## Mus musculus Transcription regulator protein BACH1 (Bach1)

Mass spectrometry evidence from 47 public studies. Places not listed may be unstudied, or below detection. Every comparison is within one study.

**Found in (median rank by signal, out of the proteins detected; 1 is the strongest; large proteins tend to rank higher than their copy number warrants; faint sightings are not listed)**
γδT17 cells: no. 1100 of 6100 (1 study)
ovary: no. 1400 of 7900 (1 study)
intestinal crypts: no. 1300 of 4100 (1 study)
blastocyst: no. 2000 of 5100 (2 studies, 1700 to 2400)
colon epithelium (Mus musculus with Citrobacter rodentium): no. 2900 of 6300 (1 study)
microglia: no. 3400 of 6300 (7 studies, 2700 to 4000)
bone marrow inflammatory monocytes: no. 3500 of 6700 (1 study)
naive CD4+ T cells: no. 2700 of 3800 (1 study)
bone marrow neutrophils: no. 2900 of 4200 (1 study)
bone marrow-derived macrophages: no. 3900 of 7200 (2 studies, 3300 to 4500)
embryo head: no. 4000 of 7400 (1 study)
blood myeloid cells: no. 3600 of 6000 (1 study)
blood progenitor cells: no. 4300 of 8300 (1 study)
peritoneal macrophages: no. 3900 of 6800 (1 study)
colon epithelial cells: no. 4200 of 7300 (2 studies, 3700 to 4700)
spinal cord macrophages: no. 4700 of 8400 (1 study)
brain: no. 5400 of 11000 (1 study)
ML-1 cells: no. 4500 of 7100 (1 study)
immortalized bone marrow-derived macrophages: no. 4200 of 6300 (1 study)
kidney glomerulus: no. 5000 of 8800 (1 study)
thymus: no. 4800 of 7900 (2 studies, 4200 to 5400)
liver sinusoidal endothelial cells: no. 4500 of 6500 (1 study)
posterior presomitic mesoderm: no. 4900 of 7400 (1 study)
somites: no. 5000 of 7500 (1 study)
CD4+ T cells: no. 4900 of 7100 (1 study)
gonadal white adipocytes: no. 5100 of 7600 (1 study)
anterior presomitic mesoderm: no. 5200 of 7500 (1 study)
kidney: no. 6200 of 11000 (1 study)
liver: no. 6100 of 9600 (2 studies, 5800 to 6400)

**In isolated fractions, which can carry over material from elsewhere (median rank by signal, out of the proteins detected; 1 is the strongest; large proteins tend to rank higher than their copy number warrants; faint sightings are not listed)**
gonadal white adipocytes, culture medium: no. 870 of 6900 (1 study)

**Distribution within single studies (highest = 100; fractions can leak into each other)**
blastocyst 100, morula 33, 8-cell embryo 25, 4-cell embryo 25
microglia 100, cultured microglia 4, BV-2 cells 4

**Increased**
blastocysts from C57BL/6J female x PWK/PhJ male mice, cultured in vitro from 8-cell embryos vs full-grown oocytes of C57BL/6J female mice | blastocyst vs full-grown oocyte | quantified only in Blastocyst (n=2)
decellularized extracellular matrix of colon from mice | DSS colitis day 80 vs healthy | 2.9× (n=5)
EpCAM+ colonic epithelial cells sorted from distal colon of C57BL/6 mice | wild-type C. rodentium-attached cells (6 dpi) vs uninfected | 2× (n=3)
EpCAM+ colonic epithelial cells sorted from distal colon of C57BL/6 mice | CRM12 C. rodentium-attached cells (6 dpi) vs uninfected | 2× (n=3)
46C mouse embryonic stem cells | 2i + LIF medium vs serum + LIF medium | 1.7× (n=2)
mouse embryonic stem cell-derived gastruloids | 48 h vs 0 h | quantified only in 48 h (n=3)
mouse embryonic stem cell-derived gastruloids | 72 h vs 0 h | quantified only in 72 h (n=3)
mouse embryonic stem cell-derived gastruloids | 96 h vs 0 h | quantified only in 96 h (n=3)
intestinal epithelial cells isolated from the colon of mice | wild-type Citrobacter rodentium infection vs uninfected | 1.9× (n=2)
cultured mouse keratinocytes co-cultured with dermal fibroblasts | Foxn1 overexpression vs GFP control, both in normoxia | 1.7×
mouse MH22a hepatoma cells | tirapazamine-resistant subline (kept in 5 µM tirapazamine) vs parental line | 1.5× (n=3)

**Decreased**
mouse embryonic fibroblasts and early iPSC colonies during reprogramming with Yamanaka factors | CYLD-deficient vs wild-type, day 3 of reprogramming | 2.4× (n=3)
mouse embryonic fibroblasts and early iPSC colonies during reprogramming with Yamanaka factors | CYLD-deficient vs wild-type, day 4 of reprogramming | quantified only in WT day 4 (n=3)
liver of male C57BL/6 mice | NPLC0393 vs no NPLC0393, both with CCl4 | 1.4× (n=3)

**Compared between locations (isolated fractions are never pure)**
Mus musculus | kidney vs brain | 1.6× lower (n=2)
Mus musculus | liver vs brain | 1.7× lower (n=2)
mouse neural stem cells | nucleus vs whole cell input | 1.8× higher (n=4)
mouse neural stem cells | nucleus vs cytosol | 1.9× higher (n=4)

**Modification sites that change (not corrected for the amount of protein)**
S196 phosphorylation (P97302): mouse Ba/F3 pro-B cells expressing JAK2 | JAK2 V617F vs wild-type JAK2, both untreated | quantified only in V617F untreated (n=4)
S448 phosphorylation (P97302): mouse 3T3-L1 adipocytes differentiated in culture | TNF vs untreated, both insulin-stimulated | 3.2× higher (n=4)
S448 phosphorylation (P97302): mouse 3T3-L1 adipocytes differentiated in culture | TNF vs untreated, both unstimulated | 3.4× higher (n=4)
S448 phosphorylation (P97302): mouse Ba/F3 cells expressing FLT3-ITD with the insertion in the juxtamembrane domain | quizartinib (24 h) vs untreated | 1.9× higher (n=4)